== Homo sapiens 40-kDa huntingtin-associated protein (F8A1) ==

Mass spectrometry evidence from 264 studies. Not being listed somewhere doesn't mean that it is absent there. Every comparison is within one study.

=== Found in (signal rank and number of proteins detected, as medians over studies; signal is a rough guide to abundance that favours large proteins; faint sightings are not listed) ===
jejunal mucosa — #820 of 6400 (1 study)
jejunal enterocytes — #870 of 6200 (1 study)
platelets — #1400 of 3800 (2 studies, 660 to 2100)
MO3.13 cells — #1100 of 2000 (1 study)
monocyte-derived mature dendritic cells (Homo sapiens with Human alphaherpesvirus 2) — #1600 of 3900 (1 study)
tonsil — #1900 of 5000 (1 study)
differentiated neural progenitor cells — #2000 of 5900 (1 study)
blood — #1600 of 3400 (1 study)
mature monocyte-derived dendritic cells (Homo sapiens with human herpesvirus 2) — #1700 of 3800 (1 study)
monocyte-derived mature dendritic cells — #1800 of 3900 (1 study)
mature monocyte-derived dendritic cells — #1800 of 3800 (1 study)
Merkel cell carcinoma xenograft tumor (Homo sapiens with Mus musculus) — #3000 of 11000 (1 study)
entorhinal cortex — #2100 of 4800 (1 study)
iPSC-derived macrophages — #2400 of 6400 (2 studies, 2100 to 2700)
intestine — #1500 of 2600 (1 study)
choroid plexus organoids — #2400 of 6300 (1 study)
jejunal enteroids — #2500 of 6700 (1 study)
monocyte-derived mature dendritic cells (Homo sapiens with Human alphaherpesvirus 1) — #1900 of 3900 (1 study)
mature monocyte-derived dendritic cells (Homo sapiens with human herpesvirus 1) — #1900 of 3800 (1 study)
middle temporal gyrus — #1800 of 3200 (1 study)
temporal cortex — #2200 of 4800 (2 studies, 2100 to 2400)
skin organoid epidermis — #2800 of 7100 (1 study)
sensorimotor cortex — #1900 of 3200 (1 study)
monocyte-derived macrophages — #2600 of 5700 (4 studies, 1600 to 2900)
K029A cells — #2700 of 6300 (1 study)
intestinal epithelial cell monolayers — #2600 of 5500 (1 study)
telencephalic organoids — #2700 of 5900 (1 study)
microglia — #3100 of 7200 (1 study)
iPSC-derived microglia — #2400 of 4500 (2 studies, 960 to 3900)
induced neurons — #3200 of 7600 (3 studies, 3000 to 4300)
Panc 10.05 cells — #2700 of 5500 (1 study)
macrophages — #2300 of 3900 (1 study)
blood platelets — #2300 of 3700 (2 studies, 1900 to 2600)
perirhinal cortex — #2700 of 4900 (1 study)
neutrophils — #2700 of 5000 (1 study)
gingival fibroblasts (Homo sapiens with Human alphaherpesvirus 1) — #2800 of 5200 (1 study)
enteroids — #3100 of 6300 (1 study)
kidney tubules — #2700 of 5000 (1 study)
HK-2 cells (Homo sapiens with Severe acute respiratory syndrome coronavirus 2) — #2600 of 4300 (1 study)
iPSC-derived midbrain progenitor cells — #3300 of 6700 (1 study)
articular chondrocytes — #3500 of 7200 (1 study)
HEK293T cells — #3400 of 7100 (12 studies, middle half 3100 to 3900)
Huh7 cells (Homo sapiens with SARS coronavirus) — #3300 of 6500 (1 study)
THP-1 macrophages — #3100 of 5500 (2 studies, 3000 to 3200)
temporal lobe — #2500 of 3800 (1 study)
mesenchymal stem cells — #3300 of 6300 (1 study)
Ramos cells — #3400 of 6600 (3 studies, 2500 to 3600)
cerebral cortex — #3200 of 5600 (3 studies, 2500 to 4400)
iPSC-derived cardiomyocytes — #4500 of 11000 (1 study)
liver sinusoidal endothelial cells — #3600 of 6800 (1 study)
white matter — #3600 of 6900 (1 study)
brain — #2900 of 4500 (2 studies, 2500 to 3300)
HEK293T cells (Homo sapiens with Severe acute respiratory syndrome coronavirus 2) — #3100 of 5200 (1 study)
blastocyst — #3300 of 5800 (1 study)
kidney — #2700 of 3900 (1 study)
CD8+ CAR-T cells — #3500 of 6400 (1 study)
granulosa cells — #3200 of 5200 (2 studies, 2800 to 3600)
OPM-2 cells — #4000 of 8100 (1 study)
substantia nigra — #3300 of 5200 (1 study)
SK-N-BE(2)-C cells — #3100 of 4700 (1 study)
OV231 cells — #3800 of 7200 (1 study)
hippocampus — #3200 of 5000 (2 studies, 2900 to 3500)
prefrontal cortex — #4200 of 8500 (1 study)
lung adenocarcinoma cells — #3800 of 7100 (2 studies, 3700 to 4000)
Huh7 cells — #4100 of 8200 (5 studies, 3500 to 5600)
pancreatic islets — #3800 of 6900 (1 study)
breast tumor — #3800 of 6700 (1 study)
dentate gyrus — #3300 of 4900 (1 study)
embryonic stem cells — #4600 of 9300 (2 studies, 3400 to 5700)
BT-474 cells — #4200 of 8000 (2 studies, 3700 to 4800)
H1299 cells — #4100 of 7500 (2 studies, 3900 to 4300)
pancreatic cancer cells — #4000 of 7000 (2 studies, 3600 to 4400)
Caco-2 cells — #3400 of 5200 (1 study)
PSN1 cells — #4500 of 8900 (1 study)
LX-2 cells — #4100 of 7300 (2 studies, 3500 to 4600)
HMy2.C1R cells — #4200 of 7700 (1 study)
CA1 region of hippocampus — #3500 of 5300 (1 study)
organotypic epidermis — #4000 of 6700 (1 study)
NT2-D1 cells — #3400 of 4800 (1 study)
LNCaP AI cells — #4000 of 6700 (1 study)
SH-SY5Y cells — #4200 of 7500 (7 studies, 3100 to 5700)
HMC3 cells — #4400 of 8100 (2 studies, 3400 to 5300)
OCI-AML5 cells — #3700 of 5900 (1 study)
kidney tubulointerstitium — #4000 of 6800 (1 study)
U251 cells — #3600 of 5400 (1 study)
HepG2 cells — #4400 of 7900 (8 studies, middle half 3800 to 5600)
lymphoma cell lines — #4700 of 9100 (1 study)
mobilized peripheral blood CD34+ cells — #4500 of 8300 (1 study)
Huh7 cells (Homo sapiens with Severe acute respiratory syndrome coronavirus 2) — #4300 of 7600 (1 study)
MV4-11 cells — #4200 of 7400 (3 studies, 3900 to 4800)
osteoblasts — #4200 of 7100 (1 study)
induced pluripotent stem cells — #4400 of 7900 (10 studies, middle half 3600 to 4900)
HEK293 cells — #4300 of 7700 (15 studies, middle half 3500 to 4900)
kidney cortex — #3900 of 6200 (1 study)
NCI-H1568 cells — #4200 of 7200 (1 study)
SNU-C5 cells (Homo sapiens with Escherichia coli) — #4700 of 9100 (1 study)
ovarian tumor — #4500 of 8100 (2 studies, 4300 to 4700)
skin fibroblasts — #4300 of 7300 (2 studies, 3700 to 4800)
hippocampal graft (Homo sapiens with Mus musculus) — #4400 of 7600 (1 study)
DLD-1 cells — #4800 of 9300 (2 studies, 4600 to 5000)
osteosarcoma cells — #4200 of 7100 (1 study)
hepatic stellate cells — #4000 of 6400 (1 study)
SNU-C5 cells — #4500 of 8000 (1 study)
cerebral organoids — #4200 of 6800 (4 studies, 1600 to 5000)
colorectal tumor — #5000 of 10000 (1 study)
cardiac endothelial cells — #4600 of 8400 (1 study)
OVCAR-3 cells — #4700 of 8700 (2 studies, 4100 to 5300)
293T cells — #4400 of 7600 (1 study)
bone marrow mesenchymal stem cells — #4300 of 7100 (1 study)
Huh7 cells (Homo sapiens with MERS coronavirus) — #4200 of 6900 (1 study)
MD55A3 cells — #4500 of 7700 (1 study)
iPSC-derived neurons — #4600 of 8100 (3 studies, 4500 to 5100)
kidney endothelial cells — #4700 of 8500 (1 study)
peripheral blood mononuclear cells — #4000 of 6300 (3 studies, 2800 to 4300)
colon goblet cells — #4200 of 6800 (1 study)
embryoid bodies — #5000 of 9500 (1 study)
lung — #4400 of 7300 (2 studies, 4000 to 4700)
293T cells (Homo sapiens with Severe acute respiratory syndrome coronavirus 2) — #4500 of 7600 (1 study)
HPAC cells — #4100 of 6100 (1 study)
RC-K8 cells — #4600 of 7800 (1 study)
MM6 cells — #4000 of 5900 (1 study)
SUM159PT cells — #4000 of 6000 (2 studies, 3600 to 4400)
GAMG cells — #4500 of 7400 (1 study)
stem cell-derived cerebral organoids — #3900 of 5600 (1 study)
SD-1 cells — #3900 of 5700 (1 study)
HUVEC — #4800 of 8500 (3 studies, 4400 to 5700)
T24 cells — #4600 of 7700 (2 studies, 3900 to 5300)
SaOS-2 cells — #4400 of 7000 (1 study)
SKM-1 cells — #4100 of 6000 (1 study)
prostate cancer organoids — #4400 of 7100 (1 study)
LS180 cells — #5500 of 11000 (1 study)
Ewing sarcoma cells — #4500 of 7300 (1 study)
giant cell tumor of bone cells — #4400 of 7000 (1 study)
TT cells — #4700 of 8100 (1 study)
HUVEC-CS cells — #4100 of 5900 (1 study)
MCF-7 cells — #4700 of 7900 (8 studies, middle half 3400 to 5400)
OV81.2 cells — #4500 of 7200 (1 study)
Jurkat cells — #4600 of 7500 (5 studies, 3100 to 5400)
LP-1 cells — #4800 of 8100 (1 study)
SK-N-BE(2) cells — #4600 of 7600 (1 study)
22Rv1 cells — #4200 of 6100 (2 studies, 3300 to 5100)
U-937 cells — #4100 of 5800 (1 study)
OECM-1 cells — #4400 of 6700 (1 study)
lentoid bodies — #5000 of 8700 (1 study)
U2OS cells — #5000 of 8700 (3 studies, 3800 to 6100)
Mono-Mac-6 cells — #4100 of 6000 (1 study)
cultured adipocytes — #4200 of 6000 (1 study)
NB4 cells — #4200 of 6000 (1 study)
THP-1 cells — #4300 of 6400 (3 studies, 1700 to 4400)
MOLT-4 cells — #4200 of 6100 (1 study)
A375 cells — #4900 of 8000 (2 studies, 4700 to 5100)
A2780 cells — #4800 of 7600 (2 studies, 4500 to 5000)
PC-3 cells — #5000 of 8300 (2 studies, 4600 to 5300)
PANC-1 cells — #4500 of 6800 (2 studies, 4100 to 5000)
leukemic stem/progenitor cells — #4900 of 7800 (1 study)
A-498 cells — #4700 of 7400 (1 study)
MCF7 and T47D cells — #4700 of 7400 (1 study)
aortic endothelial cells — #5100 of 8600 (1 study)
Hep3B2.1-7 cells — #4500 of 6600 (1 study)
lung endothelial cells — #5100 of 8500 (1 study)
Flp-In 293 cells — #4800 of 7700 (1 study)
liver endothelial cells — #5100 of 8400 (1 study)
SW480 cells — #5200 of 8500 (3 studies, 3000 to 6400)
medulloblastoma — #4900 of 7700 (2 studies, 4800 to 5100)
medulloblastoma tumor — #5100 of 8300 (1 study)
blood outgrowth endothelial cells — #5100 of 8300 (1 study)
HFFF2 cells (Homo sapiens with Human betaherpesvirus 5) — #4600 of 6800 (1 study)
SK-MEL-28 cells — #5900 of 11000 (1 study)
SNU-423 cells — #4600 of 6600 (1 study)
MM.1S cells — #5000 of 7600 (2 studies, 4400 to 5500)
MDA-MB-231 cells — #5500 of 9300 (3 studies, 3900 to 6200)
MIA PaCa-2 cells — #4900 of 7400 (2 studies, 4000 to 5700)
cultured cancer cells — #5200 of 8300 (1 study)
WM239A cells — #4800 of 7200 (1 study)
mammary xenograft tumor (Homo sapiens with Mus musculus) — #5200 of 8100 (1 study)
brain endothelial cells — #5300 of 8500 (1 study)
MCF10A cells — #5200 of 8400 (2 studies, 4700 to 5800)
EBC-1 cells — #4800 of 7100 (1 study)
IMR-90 cells — #5400 of 8800 (1 study)
HAP1 cells — #4900 of 7200 (5 studies, 4300 to 5900)
SW1463 cells — #5300 of 8600 (1 study)
head and neck squamous cell carcinoma tumor — #5500 of 9200 (1 study)
HT-29 cells — #5700 of 9400 (2 studies, 5300 to 6000)
NCI-H1975 cells — #5200 of 7900 (1 study)
gastric cancer cell lines — #5100 of 7500 (1 study)
kidney tubular epithelial cells — #5700 of 9200 (1 study)
1321N1 cells — #6200 of 11000 (1 study)
U-87 MG cells — #5300 of 7900 (2 studies, 5100 to 5500)
RKO cells — #5200 of 7400 (1 study)
NCI-H2030 cells — #5300 of 7900 (1 study)
endothelial colony forming cells — #5500 of 8300 (1 study)
trophectoderm-like cells — #5600 of 8600 (1 study)
MEL202 R625G-DEG cells — #5400 of 7900 (1 study)
iPSC-derived astrocytes (Homo sapiens with JC polyomavirus) — #5300 of 7600 (1 study)
NCI-H660 cells — #5900 of 9500 (1 study)
A549 cells — #5600 of 8200 (5 studies, 3100 to 6400)
SK-MEL-2 cells — #5500 of 8000 (1 study)
HEK293 Flp-In cells — #5700 of 8400 (1 study)
HT-1080 cells — #5700 of 8200 (1 study)
LNCaP cells — #6000 of 8800 (1 study)
foreskin fibroblasts — #6000 of 9000 (1 study)
D283 Med cells — #6500 of 9600 (1 study)
MDA-MB-468 cells — #6900 of 11000 (1 study)

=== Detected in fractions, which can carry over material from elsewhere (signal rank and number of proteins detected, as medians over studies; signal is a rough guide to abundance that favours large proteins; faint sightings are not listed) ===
Jurkat cells, extracellular vesicles — #400 of 3600 (1 study)

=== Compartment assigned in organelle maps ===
cytosol — SGBS adipocytes, iNeurons

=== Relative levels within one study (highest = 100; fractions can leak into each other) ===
SK-MEL-1 cells 100, A375 cells 30, SK-MEL-3 cells 29, SH-4 cells 28, down to RPMI-7951 cells 19
CCRF-SB cells 100, COG-LL-356h cells 100, Kasumi-10 cells 76, TALL-104 cells 69, down to 697 cells 39
Huh7 cells 100, PH5CH hepatocytes 83, HLE cells 79, PLC/PRF/5 cells 74, down to HuH-1 cells 33
Panc 10.05 cells 100, HPAC cells 42, PANC-1 cells 37, MIA PaCa-2 cells 37, down to SW1990 cells 20
Huh7 cells 100, PH5CH cells 82, HLE cells 78, PLC/PRF/5 cells 74, down to HuH-1 cells 33
fractions of neural stem cells: cytosol 100, whole 77, nucleus 29
fractions of MDA-MB-231 cells: motile vesicles 100, large extracellular vesicles 72, blebbisomes 56, small extracellular vesicles 47

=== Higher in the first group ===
human 22Rv1 prostate cancer cells vs human RWPE-1 benign prostate epithelial cells | 22Rv1 prostate cancer cells vs benign RWPE-1 cells, both in MEM | quantified only in 22Rv1 (n=3)
human neural stem cells differentiated in culture for 14 days vs human neural stem cells in culture | 14 days of differentiation (PBS) vs undifferentiated | 2.9x (n=3)
adipocytes differentiated in culture from stromal vascular fraction cells of human subcutaneous adipose tissue | rosiglitazone vs solvent control | 2.7x (n=7)
human KOLF2.1J iPSCs differentiated into neurons in culture | day 10 of neuronal differentiation vs undifferentiated iPSCs | 1.9x (n=5)
human KOLF2.1J iPSCs differentiated into neurons in culture | day 14 of neuronal differentiation vs undifferentiated iPSCs | 1.7x (n=5)
human KOLF2.1J iPSCs differentiated into neurons in culture | day 21 of neuronal differentiation vs undifferentiated iPSCs | 1.9x (n=5)
human KOLF2.1J iPSCs differentiated into neurons in culture | day 28 of neuronal differentiation vs undifferentiated iPSCs | 1.7x (n=5)
human jejunal enteroids derived from adult stem cells | apical-out suspension culture vs Matrigel culture, both in differentiation medium for 6 days | 6x (n=4)
human K029A melanoma cells | chronic BRAF-inhibitor resistant vs parental, both DMSO-treated | 2x (n=3)
human KGN granulosa tumor cells | PUM2 siRNA vs non-targeting siRNA | 4.7x (n=3)
liver tissue from patients with hepatocellular carcinoma | hepatocellular carcinoma tumor vs adjacent non-tumor tissue | 1.9x (n=124)
human LNCaP prostate cancer cells vs human RWPE-1 benign prostate epithelial cells | LNCaP prostate cancer cells vs benign RWPE-1 cells, both in MEM | quantified only in LNCaP (n=3)
human MCF7 breast cancer cells | long-term estrogen-deprived (LTED) cells in their own estrogen-free medium vs parental cells in normal medium | 1.7x (n=3)
human MCF7 breast cancer cells | long-term estrogen deprivation vs parental regular medium | 2x (n=3)
human MDA-MB-231 breast cancer cells | palbociclib (7 days) vs DMSO, in serum-containing medium | 1.6x (n=2)
human MDA-MB-231 breast cancer cells | palbociclib (7 days) vs DMSO, serum-free medium for the last 24 h | 1.5x (n=3)
WHO grade I meningioma tumour tissue from patients | formalin-fixed paraffin-embedded vs fresh frozen preservation | 2x (n=8)
human PC3 prostate cancer cells vs human RWPE-1 benign prostate epithelial cells | PC3 prostate cancer cells vs benign RWPE-1 cells, both in MEM | quantified only in PC3 (n=3)
human ReNcell neural stem cells differentiated into neurons | day 8 vs day 0 of neuronal induction, 2D culture | 1.4x (n=2)
human SH-SY5Y neuroblastoma cells | differentiation for 10 days vs undifferentiated, wild type | 1.9x (n=3)
PMA-differentiated human THP-1 macrophages | MVA infection (12 h) vs mock-infected (12 h) | 1.4x (n=2)
PMA-differentiated human THP-1 macrophages | MVA infection with cytosine arabinoside (12 h) vs mock-infected (12 h) | 1.3x (n=2)
PMA-differentiated human THP-1 macrophages vs human THP-1 cells | PMA-differentiated M0 macrophages vs undifferentiated THP-1 monocytes | 2x (n=3)

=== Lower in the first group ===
BRAF-inhibitor-resistant human A375R melanoma cells selected with PLX4032 vs human A375 melanoma cells | BRAF-inhibitor-resistant A375R vs parental A375, both DMSO-treated | 1.8x (n=4)
brain tissue from human donors | c9+FTLD-TDP vs healthy control | 1.6x (n=10)
cultured human cells | Toxoplasma gondii infection vs uninfected | quantified only in uninfected (n=6)
frontal cortex tissue homogenates from human donors | cerebral amyloid angiopathy vs non-demented controls (Braak 0-3) | 2.2x (n=5)
human HEK293 Flp-In T-REx cells with tetracycline-induced KRAS-APEX2 fusion | KRAS G13D vs wild-type KRAS expression | 1.8x (n=3)
human HEK293 wild-type cells | hypoxia (1% O2, 1 week) vs normoxia (21% O2) | 2.1x (n=3)
human HEK293T cells | chronic heat stress 39 °C for 1 day vs 37 °C, wild type | 1.6x (n=3)
human HEK293T cells | NDUFB10 knockout vs wild type | 1.6x (n=3)
H9 human embryonic stem cells differentiating into induced neurons by NGN2 induction | day 1 vs day 0 of neuronal differentiation | 1.3x (n=2)
human induced pluripotent stem cells 201B7 vs human dermal fibroblasts HDF1388 in culture | iPSC 201B7 vs parental dermal fibroblasts | 1.7x (n=3)
human induced pluripotent stem cells differentiated into keratinocytes in culture | day 17 of differentiation vs day 0 | 1.9x (n=5)
human Ff-I01 iPSCs differentiated into hepatocyte-like cells in 2D culture | day 7 of differentiation vs day 0 iPSCs | 2.5x (n=3)
human Ff-I01 iPSCs differentiated into hepatocyte-like cells in 2D culture | day 9 of differentiation vs day 0 iPSCs | 1.8x (n=3)
human Ff-I01 iPSCs differentiated into hepatocyte-like cells in 2D culture | day 11 of differentiation vs day 0 iPSCs | 1.8x (n=3)
human Ff-I01 iPSCs differentiated into hepatocyte-like cells in 2D culture | day 13 of differentiation vs day 0 iPSCs | 1.5x (n=3)
human Ff-I01 iPSCs differentiated into hepatocyte-like cells in 2D culture | day 17 of differentiation vs day 0 iPSCs | 1.7x (n=2)
human LM3 hepatocellular carcinoma cells | MALAT1 knockdown vs negative control | quantified only in control (n=3)
in vitro differentiated human SGBS adipocytes | 10 µM TBBPA vs DMSO (8 days) | 1.7x (n=4)
human SK-N-BE2 neuroblastoma cells expressing Cas9 | MPP8 knockout vs non-targeting control | quantified only in NTC control (n=3)
human SUM159 breast cancer cells | MZ1-resistant vs parental | 1.6x (n=4)

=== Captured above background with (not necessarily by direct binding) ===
anti-immunoprecipitates from human iPSC-derived striatal neurons | anti-HTT antibody pull-down vs anti-GFP antibody pull-down | quantified only in HTT antibody (n=12)

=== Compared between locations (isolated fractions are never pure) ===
extracellular vesicles from human MDA-MB-231 breast cancer cells | MoVes vs small EVs | 1.8x higher (n=3)
human neural stem cells | nucleus vs whole cell input | 2.5x lower (n=4)
human neural stem cells | nucleus vs cytosol | 3.3x lower (n=4)